**LOC100794993 – GMP synthase [glutamine-hydrolyzing], Glycine max [I1K6H8]**

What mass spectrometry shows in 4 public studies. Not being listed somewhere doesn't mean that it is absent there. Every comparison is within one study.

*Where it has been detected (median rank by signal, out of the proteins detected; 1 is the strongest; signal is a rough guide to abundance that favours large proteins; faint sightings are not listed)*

  root: rank 1500 of 5500 (1 study)
  leaf: rank 2400 of 7200 (1 study)
  seed: rank 1900 of 3500 (1 study)
  alternative protein food: rank 2900 of 4300 (1 study)